At1g32710 – Putative cytochrome c oxidase subunit 6b-like in Arabidopsis thaliana

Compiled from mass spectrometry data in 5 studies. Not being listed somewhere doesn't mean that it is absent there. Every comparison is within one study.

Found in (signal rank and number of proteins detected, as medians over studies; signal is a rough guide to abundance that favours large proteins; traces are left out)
dry seed — rank 500 of 2800 (1 study)
seed — rank 920 of 4400 (2 studies, 330 to 1500)

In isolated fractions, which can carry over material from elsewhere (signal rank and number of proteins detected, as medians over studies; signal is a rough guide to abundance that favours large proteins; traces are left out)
seed, monosomes — rank 970 of 6300 (1 study)

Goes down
YFP-AFP2 overexpression vs dwa1 dwa2 double mutant, both in dwa1 dwa2 background, in dry seeds of Arabidopsis thaliana: 1.9-fold (n=3)
Cvi-0 vs Col-0, freshly harvested seeds, monosomal fraction, in seeds of Arabidopsis thaliana accession Cvi-0 vs seeds of Arabidopsis thaliana accession Col-0: quantified only in Col FH mono (n=3)
72 h white light vs 0 h (etiolated), in whole seedlings of Arabidopsis thaliana Col-0 grown 3 days in the dark: 5-fold (n=3)
96 h white light vs 0 h (etiolated), in whole seedlings of Arabidopsis thaliana Col-0 grown 3 days in the dark: 7.9-fold (n=3)